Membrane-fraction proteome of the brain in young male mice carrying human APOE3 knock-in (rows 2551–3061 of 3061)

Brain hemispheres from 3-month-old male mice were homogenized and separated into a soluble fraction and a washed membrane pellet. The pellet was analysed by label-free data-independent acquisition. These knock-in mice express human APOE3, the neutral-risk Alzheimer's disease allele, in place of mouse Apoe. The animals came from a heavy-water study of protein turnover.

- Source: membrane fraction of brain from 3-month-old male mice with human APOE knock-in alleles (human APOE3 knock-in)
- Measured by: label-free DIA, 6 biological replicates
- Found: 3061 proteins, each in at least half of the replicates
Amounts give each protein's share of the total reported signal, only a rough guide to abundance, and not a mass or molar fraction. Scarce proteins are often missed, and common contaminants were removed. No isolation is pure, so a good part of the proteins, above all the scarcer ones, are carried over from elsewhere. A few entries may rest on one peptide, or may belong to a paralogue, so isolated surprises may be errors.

- Hook3 [24 ppm]
- Lsm12 [24 ppm]
- Tmem121b [24 ppm]
- Arl3 [24 ppm]
- Acat2 [24 ppm]
- GOLGA7B [24 ppm]
- Kpna4 [24 ppm]
- Vamp7 [24 ppm]
- Asph [24 ppm]
- Slc25a35 [24 ppm]
- Mfsd6 [24 ppm]
- Esam [23 ppm]
- Sec31a [23 ppm]
- Kctd8 [23 ppm]
- Srrt [23 ppm]
- Nt5m [23 ppm]
- Fabp3 [23 ppm]
- Arhgap39 [23 ppm]
- Brinp2 [23 ppm]
- Snx4 [23 ppm]
- Rps21 [23 ppm]
- Wdr91 [23 ppm]
- Mrpl23 [23 ppm]
- Inpp1 [23 ppm]
- Hap1 [23 ppm]
- Nup155 [23 ppm]
- Cnnm2 [23 ppm]
- Coasy [23 ppm]
- Nisch [23 ppm]
- Kpna1 [23 ppm]
- Map4k4 [23 ppm]
- Alg5 [22 ppm]
- Ttc9b [22 ppm]
- Cope [22 ppm]
- Myo1b [22 ppm]
- Nhp2 [22 ppm]
- Wbp2 [22 ppm]
- Sdc4 [22 ppm]
- Sarm1 [22 ppm]
- Nova1 [22 ppm]
- Anxa4 [22 ppm]
- Rnf170 [22 ppm]
- Scarb2 [22 ppm]
- Seh1l [22 ppm]
- Mycbp2 [22 ppm]
- Septin10 [22 ppm]
- Baiap3 [22 ppm]
- Elp1 [22 ppm]
- Abhd11 [21 ppm]
- Huwe1 [21 ppm]
- Rin1 [21 ppm]
- Habp4 [21 ppm]
- Tmcc2 [21 ppm]
- Sacs [21 ppm]
- G6pdx [21 ppm]
- Abcf1 [21 ppm]
- Ecsit [21 ppm]
- Cars1 [21 ppm]
- Sf3a3 [21 ppm]
- Ccdc47 [21 ppm]
- Nup58 [21 ppm]
- Mybbp1a [20 ppm]
- Ccar1 [20 ppm]
- Abce1 [20 ppm]
- Krt18 [20 ppm]
- Sars2 [20 ppm]
- Washc4 [20 ppm]
- Cdc42se2 [20 ppm]
- Nae1 [20 ppm]
- Pls1 [20 ppm]
- Mprip [20 ppm]
- Cmpk2 [20 ppm]
- Lsm3 [20 ppm]
- Trappc9 [20 ppm]
- Ranbp1 [20 ppm]
- Ssbp1 [20 ppm]
- Surf1 [20 ppm]
- Bola1 [20 ppm]
- Yes1 [20 ppm]
- Hnrnpll [20 ppm]
- Apc [20 ppm]
- Nit1 [20 ppm]
- Tial1 [20 ppm]
- Slmap [20 ppm]
- Drg2 [20 ppm]
- Mrpl40 [20 ppm]
- Txndc12 [20 ppm]
- Creld1 [20 ppm]
- Fam131b [20 ppm]
- Ubp1 [20 ppm]
- Cpt1a [20 ppm]
- Slc25a24 [20 ppm]
- Hdhd3 [19 ppm]
- Washc5 [19 ppm]
- Pafah1b3 [19 ppm]
- Uba2 [19 ppm]
- Ahi1 [19 ppm]
- Ap3s1 [19 ppm]
- Chn2 [19 ppm]
- Nubpl [19 ppm]
- Gosr2 [19 ppm]
- Ddrgk1 [19 ppm]
- Ddx19a [19 ppm]
- Snf8 [19 ppm]
- Flad1 [19 ppm]
- Pip4k2c [19 ppm]
- Bckdha [19 ppm]
- Camsap2 [19 ppm]
- Plekhb1 [19 ppm]
- Coa3 [19 ppm]
- Yars2 [19 ppm]
- Rps5 [19 ppm]
- Synpr [19 ppm]
- Rraga [19 ppm]
- Mrps30 [19 ppm]
- Fgf1 [19 ppm]
- Ipo9 [19 ppm]
- Slc7a8 [19 ppm]
- Mrpl46 [19 ppm]
- Fahd1 [19 ppm]
- Daam1 [19 ppm]
- Sorcs2 [19 ppm]
- Ube2j1 [19 ppm]
- H2ax [18 ppm]
- Lmod3 [18 ppm]
- Tbc1d9b [18 ppm]
- Sf3a2 [18 ppm]
- Sncg [18 ppm]
- Tmem19 [18 ppm]
- U2surp [18 ppm]
- Enoph1 [18 ppm]
- Spire1 [18 ppm]
- Pex5 [18 ppm]
- Ssrp1 [18 ppm]
- Inf2 [18 ppm]
- Pnpla8 [18 ppm]
- Dao [18 ppm]
- S100a10 [18 ppm]
- Slc25a20 [18 ppm]
- Mrps22 [18 ppm]
- Gart [18 ppm]
- Retreg3 [18 ppm]
- Snx6 [18 ppm]
- Mcts1 [18 ppm]
- Mlst8 [18 ppm]
- Anp32b [18 ppm]
- Pdxdc1 [18 ppm]
- Stx8 [18 ppm]
- Spns1 [17 ppm]
- Cc2d1a [17 ppm]
- Qki [17 ppm]
- Tubgcp3 [17 ppm]
- Col18a1 [17 ppm]
- Mrps15 [17 ppm]
- Cdkl5 [17 ppm]
- Psme2 [17 ppm]
- Rae1 [17 ppm]
- Ptpn11 [17 ppm]
- Rims2 [17 ppm]
- Ak2 [17 ppm]
- Srrm1 [17 ppm]
- Naa15 [17 ppm]
- Hgs [17 ppm]
- Trpm1 [17 ppm]
- Rer1 [17 ppm]
- Rab24 [17 ppm]
- Ecpas [17 ppm]
- Appl2 [17 ppm]
- Plscr3 [17 ppm]
- Cpne9 [17 ppm]
- Tacc1 [17 ppm]
- Eif3h [17 ppm]
- Aplp1 [17 ppm]
- Smarce1 [17 ppm]
- Osbpl1a [16 ppm]
- Selenom [16 ppm]
- Slc4a7 [16 ppm]
- Bpnt2 [16 ppm]
- Timm17b [16 ppm]
- Ppp6c [16 ppm]
- Cldn12 [16 ppm]
- Adgrl2 [16 ppm]
- Mrpl44 [16 ppm]
- Arxes1 [16 ppm]
- Sypl1 [16 ppm]
- Sgsm1 [16 ppm]
- Srpra [16 ppm]
- Sema4a [16 ppm]
- S100a5 [16 ppm]
- Eif3k [16 ppm]
- Mrtfb [16 ppm]
- Atxn2l [16 ppm]
- Plxna2 [16 ppm]
- Atl3 [16 ppm]
- Cpeb3 [16 ppm]
- Dock10 [16 ppm]
- Cdc5l [15 ppm]
- Rragc [15 ppm]
- Mrpl37 [15 ppm]
- Chmp5 [15 ppm]
- Numb [15 ppm]
- Rabl6 [15 ppm]
- Col6a1 [15 ppm]
- Mpdz [15 ppm]
- Sult4a1 [15 ppm]
- Pitpnm3 [15 ppm]
- Adgra1 [15 ppm]
- Begain [15 ppm]
- Nmral1 [15 ppm]
- Flnb [15 ppm]
- Acsl4 [15 ppm]
- Pak5 [15 ppm]
- Vps37c [15 ppm]
- Bzw1 [15 ppm]
- Rabgap1 [15 ppm]
- Cul1 [15 ppm]
- Eif3m [15 ppm]
- Arfip2 [15 ppm]
- Rbfox3 [15 ppm]
- Prkag1 [15 ppm]
- Sec11a [15 ppm]
- Dgkh [15 ppm]
- Blvra [15 ppm]
- Drg1 [14 ppm]
- Cox7a2l [14 ppm]
- Tmem143 [14 ppm]
- Pisd [14 ppm]
- Npc1 [14 ppm]
- Nolc1 [14 ppm]
- Lrrtm1 [14 ppm]
- Tenm2 [14 ppm]
- Rab11fip2 [14 ppm]
- Uba5 [14 ppm]
- Gtpbp1 [14 ppm]
- Son [14 ppm]
- Pmch [14 ppm]
- Trappc10 [14 ppm]
- Snx5 [14 ppm]
- Map2k2 [14 ppm]
- Sez6l [14 ppm]
- Dnaja4 [14 ppm]
- Tnks1bp1 [14 ppm]
- Lin7b [14 ppm]
- Vamp4 [14 ppm]
- Dock7 [14 ppm]
- Usp39 [14 ppm]
- Folh1 [14 ppm]
- Sh3bgrl [14 ppm]
- Eefsec [14 ppm]
- Tbc1d17 [14 ppm]
- Tesc [14 ppm]
- Nit2 [13 ppm]
- Ilk [13 ppm]
- Pacs2 [13 ppm]
- Lamtor2 [13 ppm]
- Eif3e [13 ppm]
- Timm9 [13 ppm]
- Spart [13 ppm]
- Lclat1 [13 ppm]
- Otud7b [13 ppm]
- Pdcd5 [13 ppm]
- Yif1b [13 ppm]
- Slk [13 ppm]
- Smu1 [13 ppm]
- Coro7 [13 ppm]
- Snw1 [13 ppm]
- Rab2b [13 ppm]
- Cryz [13 ppm]
- Map7 [13 ppm]
- Rp2 [13 ppm]
- Btf3 [13 ppm]
- Cnr1 [13 ppm]
- Mrpl28 [13 ppm]
- Iqgap2 [13 ppm]
- Dgat1 [13 ppm]
- RtcA [13 ppm]
- Echdc1 [13 ppm]
- Slc25a44 [13 ppm]
- Crtc1 [12 ppm]
- Fdps [12 ppm]
- Ccdc6 [12 ppm]
- Cad [12 ppm]
- Rab30 [12 ppm]
- Cstf3 [12 ppm]
- Mdga2 [12 ppm]
- Dapk3 [12 ppm]
- Rsu1 [12 ppm]
- Jph3 [12 ppm]
- Adk [12 ppm]
- Gipc1 [12 ppm]
- Mon2 [12 ppm]
- Larp1 [12 ppm]
- Gcn1 [12 ppm]
- Rpl28 [12 ppm]
- Gfer [12 ppm]
- Prpsap2 [12 ppm]
- Cacybp [12 ppm]
- Nudcd3 [12 ppm]
- Qrsl1 [12 ppm]
- Matk [12 ppm]
- Parva [12 ppm]
- Prep [12 ppm]
- Snrpc [12 ppm]
- Rem2 [12 ppm]
- Coq3 [11 ppm]
- Cbln1 [11 ppm]
- Atg3 [11 ppm]
- Mast3 [11 ppm]
- Alad [11 ppm]
- Ccar2 [11 ppm]
- Slc8a3 [11 ppm]
- Agfg2 [11 ppm]
- Gabra4 [11 ppm]
- Prrc2a [11 ppm]
- Commd3 [11 ppm]
- Vps50 [11 ppm]
- Skic8 [11 ppm]
- Washc2 [11 ppm]
- Mark4 [11 ppm]
- Lmtk2 [11 ppm]
- Fnta [11 ppm]
- Mtpap [11 ppm]
- Pals1 [11 ppm]
- Rab15 [10 ppm]
- Lmtk3 [10 ppm]
- Plrg1 [10 ppm]
- Tsc1 [10 ppm]
- Rabep1 [10 ppm]
- Magi3 [10 ppm]
- Fam98a [10 ppm]
- Pick1 [10 ppm]
- Ubqln4 [10 ppm]
- Trappc14 [10 ppm]
- Pex14 [10 ppm]
- Mpi [10 ppm]
- Mcee [10 ppm]
- Slc39a7 [9.9 ppm]
- Lama1 [9.9 ppm]
- Tiam2 [9.9 ppm]
- Mrps35 [9.9 ppm]
- Sema4d [9.9 ppm]
- Ddx42 [9.8 ppm]
- Adgrb2 [9.7 ppm]
- Ano8 [9.7 ppm]
- Cnnm3 [9.7 ppm]
- Kit [9.6 ppm]
- Plxnc1 [9.6 ppm]
- Q9CPS8 – Small membrane A-kinase anchor protein [9.6 ppm]
- Kpna6 [9.5 ppm]
- Mrps28 [9.4 ppm]
- Mzt2 [9.2 ppm]
- Slc25a32 [9.2 ppm]
- Aimp2 [9.1 ppm]
- Smdt1 [9.1 ppm]
- Mrps21 [9 ppm]
- Pik3r4 [9 ppm]
- Tomm7 [9 ppm]
- Th [9 ppm]
- Camkk1 [8.8 ppm]
- Tp53bp1 [8.8 ppm]
- Wdr11 [8.8 ppm]
- Gna12 [8.7 ppm]
- Fkbp4 [8.7 ppm]
- Alpl [8.4 ppm]
- Brox [8.4 ppm]
- Atp2c1 [8.3 ppm]
- Lmbrd2 [8.3 ppm]
- Usp30 [8.3 ppm]
- Ctnna3 [8.3 ppm]
- Carmil2 [8.1 ppm]
- Stom [8 ppm]
- Inpp5f [8 ppm]
- Vps39 [8 ppm]
- Taco1 [7.8 ppm]
- Plcxd3 [7.8 ppm]
- Tmem132a [7.8 ppm]
- Hnrnpul1 [7.7 ppm]
- Gorasp2 [7.7 ppm]
- Syt17 [7.5 ppm]
- Tnpo3 [7.5 ppm]
- Map2k7 [7.5 ppm]
- Grm4 [7.4 ppm]
- Sf3b6 [7.4 ppm]
- Plaa [7.4 ppm]
- Dhx36 [7.3 ppm]
- Arhgap17 [7.3 ppm]
- Lrrfip1 [7.3 ppm]
- Usp9y [7.3 ppm]
- Ctsl [7.2 ppm]
- Rnf214 [7.2 ppm]
- Mia3 [7.1 ppm]
- Erbin [7.1 ppm]
- Slc38a2 [7.1 ppm]
- Tmem266 [7 ppm]
- Paqr4 [7 ppm]
- Ddc [6.9 ppm]
- Poldip3 [6.9 ppm]
- Astn2 [6.9 ppm]
- Gatad2b [6.8 ppm]
- Trrap [6.8 ppm]
- Dpp3 [6.8 ppm]
- Ufl1 [6.6 ppm]
- Nos1 [6.6 ppm]
- Rasgrp2 [6.5 ppm]
- Vta1 [6.5 ppm]
- Kcmf1 [6.5 ppm]
- Cdk5r2 [6.4 ppm]
- Commd1 [6.3 ppm]
- Pym1 [6.3 ppm]
- Adprh [6.2 ppm]
- Atrn [6.2 ppm]
- Sugp2 [6.2 ppm]
- P2rx7 [6.1 ppm]
- Mrpl22 [6 ppm]
- Mtss1 [6 ppm]
- Scn8a [5.9 ppm]
- Sart1 [5.9 ppm]
- Pds5b [5.7 ppm]
- Dnajb12 [5.7 ppm]
- Naa30 [5.7 ppm]
- Ylpm1 [5.6 ppm]
- Nhsl2 [5.5 ppm]
- Ildr2 [5.5 ppm]
- Ephb4 [5.5 ppm]
- Tstd3 [5.5 ppm]
- Pon2 [5.4 ppm]
- Dhx30 [5.3 ppm]
- Shroom2 [5.1 ppm]
- Kif3a [5 ppm]
- Slc35f1 [5 ppm]
- Gprasp1 [5 ppm]
- Ephx2 [4.7 ppm]
- Serpinb6 [4.7 ppm]
- Kifap3 [4.6 ppm]
- Apba1 [4.6 ppm]
- Fnbp1l [4.6 ppm]
- Pag1 [4.6 ppm]
- Mrps25 [4.5 ppm]
- Abcb9 [4.5 ppm]
- Dpy30 [4.5 ppm]
- Stat3 [4.4 ppm]
- Mms19 [4.3 ppm]
- Nipa1 [4.2 ppm]
- Plin3 [4.2 ppm]
- Gtf3c4 [3.9 ppm]
- Ankh [3.8 ppm]
- Cygb [3.7 ppm]
- Lcp1 [3.7 ppm]
- P33monox [3.7 ppm]
- Kif3b [3.7 ppm]
- Tor1a [3.6 ppm]
- Tbl2 [3.6 ppm]
- Srp54 [3.6 ppm]
- Dennd1a [3.6 ppm]
- Slc33a1 [3.5 ppm]
- Carmil1 [3.5 ppm]
- Ikbkb [3.4 ppm]
- Agps [3.4 ppm]
- Ipo4 [3.4 ppm]
- Trim32 [3.4 ppm]
- Sltm [3.4 ppm]
- Tsnax [3.4 ppm]
- Nup85 [3.3 ppm]
- Tbl1xr1 [3.2 ppm]
- Entpd3 [3.2 ppm]
- Fads1 [3.1 ppm]
- Adsl [3 ppm]
- Cr1l [3 ppm]
- Pld1 [2.9 ppm]
- Ankfy1 [2.9 ppm]
- Abca7 [2.9 ppm]
- Pxmp2 [2.9 ppm]
- Zzef1 [2.9 ppm]
- Naga [2.8 ppm]
- Fbxw11 [2.8 ppm]
- Rictor [2.7 ppm]
- Arsa [2.7 ppm]
- Tmem132e [2.6 ppm]
- Strip2 [2.6 ppm]
- Mvb12b [2.5 ppm]
- Pald1 [2.4 ppm]
- Ergic3 [2.3 ppm]
- Scfd2 [2.2 ppm]
- Scn4a [2.1 ppm]
- Scyl1 [2.1 ppm]
- Rilpl1 [2.1 ppm]
- Higd1a [2 ppm]
- Rnf31 [1.9 ppm]
- Vbp1 [1.9 ppm]
- Hacl1 [1.8 ppm]
- Atg2b [1.8 ppm]
- Galnt16 [1.8 ppm]
- Dolk [1.8 ppm]
- Dcun1d3 [1.7 ppm]
- Srp68 [1.6 ppm]
- Ankrd28 [1.5 ppm]
- Pnpla6 [1.5 ppm]
- Slc26a6 [1.5 ppm]
- Washc1 [1.4 ppm]
- C9orf72 [1.3 ppm]
- Lpar1 [1.2 ppm]
- Tmem209 [1.2 ppm]
- Sec14l1 [1.1 ppm]
- Tbr1 [1.1 ppm]
- Wdr81 [1 ppm]
- Nup188 [1 ppm]
- Mmab [0.85 ppm]
- Ptgs1 [0.79 ppm]
- Rtp2 [0.74 ppm]
- Hax1 [0.68 ppm]
- Garem1 [0.52 ppm]